Title: Serum metabolites of male Swiss Webster mice mono-colonized with Bacteroides thetaiotaomicron

Germ-free adult male Swiss Webster mice were colonized with a single strain of Bacteroides thetaiotaomicron, a common polysaccharide-degrading gut bacterium, and kept for four weeks on standard chow before serum was collected by cardiac puncture. Metabolites were identified by matching retention time and mass to a library of authentic standards, so some entries cover isomers that cannot be told apart.

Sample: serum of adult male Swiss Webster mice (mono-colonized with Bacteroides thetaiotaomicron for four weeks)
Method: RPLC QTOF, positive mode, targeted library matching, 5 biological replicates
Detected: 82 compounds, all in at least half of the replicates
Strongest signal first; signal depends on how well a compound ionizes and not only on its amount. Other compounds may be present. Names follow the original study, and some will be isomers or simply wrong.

{"rank": 1, "name": "Leucine or Norleucine", "detected in": "5/5"}
{"rank": 2, "name": "Phenylalanine", "detected in": "5/5"}
{"rank": 3, "name": "Allo-isoleucine or Isoleucine", "detected in": "5/5"}
{"rank": 4, "name": "Tryptophan", "detected in": "5/5"}
{"rank": 5, "name": "Valine", "detected in": "5/5"}
{"rank": 6, "name": "Tyrosine", "detected in": "5/5"}
{"rank": 7, "name": "Azelaic acid", "detected in": "5/5"}
{"rank": 8, "name": "Methionine", "detected in": "5/5"}
{"rank": 9, "name": "Choline", "detected in": "5/5"}
{"rank": 10, "name": "Proline", "detected in": "5/5"}
{"rank": 11, "name": "Betaine", "detected in": "5/5"}
{"rank": 12, "name": "Carnitine", "detected in": "5/5"}
{"rank": 13, "name": "Suberic acid", "detected in": "5/5"}
{"rank": 14, "name": "Creatine", "detected in": "5/5"}
{"rank": 15, "name": "Nicotinamide", "detected in": "5/5"}
{"rank": 16, "name": "Pyroglutamic acid", "detected in": "5/5"}
{"rank": 17, "name": "Glycerophosphocholine", "detected in": "5/5"}
{"rank": 18, "name": "Serotonin", "detected in": "5/5"}
{"rank": 19, "name": "CAR 3:0", "detected in": "5/5"}
{"rank": 20, "name": "4-Methylcatechol", "detected in": "5/5"}
{"rank": 21, "name": "Homovanillic acid", "detected in": "5/5"}
{"rank": 22, "name": "Adipic acid", "detected in": "5/5"}
{"rank": 23, "name": "Sebacic acid", "detected in": "5/5"}
{"rank": 24, "name": "Glutamine", "detected in": "5/5"}
{"rank": 25, "name": "1,6-Anhydroglucose", "detected in": "5/5"}
{"rank": 26, "name": "Deoxycarnitine", "detected in": "5/5"}
{"rank": 27, "name": "Trigonelline", "detected in": "5/5"}
{"rank": 28, "name": "Taurine", "detected in": "5/5"}
{"rank": 29, "name": "Sphinganine", "detected in": "5/5"}
{"rank": 30, "name": "Palmitic acid", "detected in": "5/5"}
{"rank": 31, "name": "Heptadecanoic acid", "detected in": "5/5"}
{"rank": 32, "name": "Hydroquinone", "detected in": "5/5"}
{"rank": 33, "name": "Corticosterone or Reichstein's substance S", "detected in": "5/5"}
{"rank": 34, "name": "Phenylacetic acid", "detected in": "5/5"}
{"rank": 35, "name": "Hypoxanthine", "detected in": "4/5"}
{"rank": 36, "name": "Arginine", "detected in": "5/5"}
{"rank": 37, "name": "Uridine", "detected in": "5/5"}
{"rank": 38, "name": "Methyl indole-3-acetate", "detected in": "5/5"}
{"rank": 39, "name": "Phenylacetylglycine", "detected in": "5/5"}
{"rank": 40, "name": "Lysine", "detected in": "5/5"}
{"rank": 41, "name": "2,6-Dimethoxybenzoic acid", "detected in": "5/5"}
{"rank": 42, "name": "Isovalerylglycine", "detected in": "5/5"}
{"rank": 43, "name": "Hexose phosphate", "detected in": "5/5"}
{"rank": 44, "name": "Citrulline", "detected in": "5/5"}
{"rank": 45, "name": "Inosine", "detected in": "5/5"}
{"rank": 46, "name": "Alanine or Beta-Alanine or Sarcosine", "detected in": "5/5"}
{"rank": 47, "name": "Pantothenic acid", "detected in": "5/5"}
{"rank": 48, "name": "Pyrogallol", "detected in": "5/5"}
{"rank": 49, "name": "N-Acetylleucine", "detected in": "5/5"}
{"rank": 50, "name": "N-Acetylphenylalanine", "detected in": "5/5"}
{"rank": 51, "name": "Indolelactic acid", "detected in": "5/5"}
{"rank": 52, "name": "Pyridoxamine", "detected in": "5/5"}
{"rank": 53, "name": "Hexanoylglycine", "detected in": "5/5"}
{"rank": 54, "name": "Allantoin", "detected in": "5/5"}
{"rank": 55, "name": "Citric acid", "detected in": "5/5"}
{"rank": 56, "name": "N-Butyrylglycine", "detected in": "5/5"}
{"rank": 57, "name": "3-Hydroxypropionic acid", "detected in": "5/5"}
{"rank": 58, "name": "Methyladipic acid or Pimelic acid", "detected in": "5/5"}
{"rank": 59, "name": "5-Hydroxymethyl-2-furancarboxylic acid", "detected in": "5/5"}
{"rank": 60, "name": "5'-Methylthioadenosine", "detected in": "5/5"}
{"rank": 61, "name": "N-(Indol-3-ylacetyl)alanine", "detected in": "5/5"}
{"rank": 62, "name": "S-Adenosylhomocysteine", "detected in": "5/5"}
{"rank": 63, "name": "3-Aminosalicylic acid", "detected in": "5/5"}
{"rank": 64, "name": "2,6-Diaminoheptanedioic acid", "detected in": "5/5"}
{"rank": 65, "name": "Kynurenic acid", "detected in": "5/5"}
{"rank": 66, "name": "Ornithine", "detected in": "5/5"}
{"rank": 67, "name": "N-Acetylglutamine", "detected in": "5/5"}
{"rank": 68, "name": "Creatinine", "detected in": "5/5"}
{"rank": 69, "name": "Indoleacetic acid", "detected in": "5/5"}
{"rank": 70, "name": "N-Acetyltyrosine", "detected in": "5/5"}
{"rank": 71, "name": "CAR 12:0", "detected in": "5/5"}
{"rank": 72, "name": "Elaidic acid or Oleic acid or Petroselinic acid", "detected in": "5/5"}
{"rank": 73, "name": "1-Aminocyclopropane-1-carboxylic acid", "detected in": "5/5"}
{"rank": 74, "name": "Stearic acid", "detected in": "5/5"}
{"rank": 75, "name": "2-Aminoadipic acid", "detected in": "5/5"}
{"rank": 76, "name": "Guanosine", "detected in": "4/5"}
{"rank": 77, "name": "N-Acetylmethionine", "detected in": "5/5"}
{"rank": 78, "name": "Xanthosine", "detected in": "5/5"}
{"rank": 79, "name": "Lumichrome", "detected in": "5/5"}
{"rank": 80, "name": "Indoleacrylic acid", "detected in": "5/5"}
{"rank": 81, "name": "MG 14:0", "detected in": "5/5"}
{"rank": 82, "name": "Riboflavin", "detected in": "5/5"}

Leucine (not separable from norleucine) and the other branched-chain and aromatic amino acids lead the list.